Rattus norvegicus Hspb11 (Heat shock protein family B (small), member 11)

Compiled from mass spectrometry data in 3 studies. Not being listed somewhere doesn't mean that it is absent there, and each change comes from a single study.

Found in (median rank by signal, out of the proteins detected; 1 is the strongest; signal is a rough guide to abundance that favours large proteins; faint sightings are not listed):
spermatids [rank 2700 of 4200 (1 study)]
spermatocytes [rank 2800 of 4300 (1 study)]
neurointermediate lobe of pituitary [rank 4000 of 6800 (1 study)]
heart primordium [rank 4500 of 7200 (1 study)]